Small ribosomal subunit protein uS13 (RPS18) in Oryctolagus cuniculus

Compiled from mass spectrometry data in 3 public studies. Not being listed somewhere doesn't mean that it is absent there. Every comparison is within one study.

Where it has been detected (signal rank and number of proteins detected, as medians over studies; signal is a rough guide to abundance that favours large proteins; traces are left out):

- liver (Oryctolagus cuniculus with Rabbit haemorrhagic disease virus) | #180 of 1200 (1 study)
- liver | #350 of 1100 (1 study)
- heart left ventricle | #880 of 4300 (1 study)

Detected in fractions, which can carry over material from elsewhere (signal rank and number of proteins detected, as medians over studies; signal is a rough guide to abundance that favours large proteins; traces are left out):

- brain, extracellular vesicles | #410 of 1600 (1 study)